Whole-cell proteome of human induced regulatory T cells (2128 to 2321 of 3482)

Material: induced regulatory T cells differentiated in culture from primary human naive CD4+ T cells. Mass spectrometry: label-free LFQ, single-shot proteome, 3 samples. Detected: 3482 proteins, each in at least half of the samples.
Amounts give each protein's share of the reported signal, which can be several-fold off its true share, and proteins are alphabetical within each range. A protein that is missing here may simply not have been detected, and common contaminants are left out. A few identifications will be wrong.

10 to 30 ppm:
- ABCF3
- ABRAXAS2
- ACAP2
- ACOT1/ACOT2
- ADAM10
- AGPS
- AGT
- ANKHD1
- AP2A2
- APCS
- ARGLU1
- ARHGAP17
- ARHGAP9
- ARHGEF7
- ATM
- ATP6V1H
- BCL11B
- BDH1
- BOD1L1
- BRI3BP/ARHGEF17
- BTAF1
- BYSL
- CAMK1D
- CD99
- CDKN1B
- CELF1
- CGAS
- CHAMP1
- CHMP5
- CHMP7
- CLASP1
- CNPY2
- CNPY3
- CORO1C
- COX6A1
- CREB1/ATF1/CREM
- CRIP2
- CRNKL1
- CSNK1A1
- CSNK2A2
- CSTF1
- CTDP1
- CTR9
- CWC15
- CYBC1
- DCTD
- DCTN4
- DDI2
- DENND1C
- DHX38
- DNAJA3
- DNAJC2
- DNASE2
- DPM3
- EED
- EIF2B1
- EIF2B2
- EIF2B5
- ERLIN2
- ETFDH
- EXOC3
- EXOC4
- EXOSC4
- EXOSC8
- FADD
- FAM162A
- FGFR1OP2
- FIS1
- FKBP8
- FXR1
- GABPA
- GCHFR
- GHITM
- GIT1
- GMPPA
- GPD1L
- GRWD1
- HDHD3
- HDHD5
- HIKESHI
- HYPK
- IGF2R
- INTS3
- IRF3
- ISOC1
- LEF1
- LEMD2
- LIG3
- LPCAT1
- LRCH3
- LRCH4
- MAD1L1
- MAPK3
- MAPKAPK2
- MAPRE2
- MORF4L1
- MRI1
- MRPL38
- MRPS16
- MRPS22
- MRPS7
- MT2A/MT1X/MT1G/…
- NAPG
- NAPSA
- NAXE
- NCBP2
- NDE1
- NDUFAF3
- NFS1
- NIBAN2
- NOL7
- NOP14
- NT5DC1
- NUBP2
- NUDCD1
- NUP37
- OGA
- PAIP1
- PCM1
- PDK1
- PDP1
- PFDN4
- PICALM
- PPAT
- PPIG
- PPM1B
- PPM1F
- PPME1
- PRKD2
- PRPF38B
- PTGES2
- PTP4A2
- PWP1
- QTRT1
- RASSF2
- RASSF5
- RBM42
- RDH14
- REXO2
- RFC1
- RHOT2
- RIOX2
- RNASEH2A
- RPL7L1
- RRM2
- RTN3
- RUNX1
- RUNX3
- SAP18
- SBNO1
- SCAF4
- SCO1
- SDAD1
- SEC61A1
- SEC62
- SEC63
- SH2D2A
- SH3GL1
- SIT1
- SMAP
- SNAP29
- SP110
- STAM2
- STAT4
- STAU1
- STT3A
- TACC3
- TBK1
- TBRG4
- TERF2
- TFG
- TFRC
- THEMIS
- THOC2
- THOC3
- THOC7
- TIMM50
- TIMM8A
- TMX4
- TRMT6
- TSR1
- TTC9C
- TXNDC12
- UBE2Z
- UBXN7
- UFD1
- UTP18
- VAPB
- VPS16
- WDR12
- WDR46
- XRN1
- ZMPSTE24
- ZNF384